**trypsin (LOC100302368) in Sus scrofa [A0A287B5W2]**

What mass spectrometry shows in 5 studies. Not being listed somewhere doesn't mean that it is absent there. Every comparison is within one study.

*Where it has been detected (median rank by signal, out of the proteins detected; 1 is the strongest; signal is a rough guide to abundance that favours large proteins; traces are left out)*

- pancreas  #79 of 6000 (1 study)
- oocytes  #57 of 1700 (1 study)
- pituitary gland  #220 of 6400 (1 study)

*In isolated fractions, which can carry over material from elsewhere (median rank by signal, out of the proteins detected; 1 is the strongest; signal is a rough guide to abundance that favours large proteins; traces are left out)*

- kidney, cytosol  #66 of 1600 (1 study)
- liver, microsomes  #120 of 1800 (1 study)
- liver, cytosol  #270 of 1300 (1 study)

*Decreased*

- skeletal muscle (tibialis cranialis) of 3.5-month-old pigs; Duchenne muscular dystrophy model (DMD exon 52 deletion) vs wild type: 2.1× (n=3)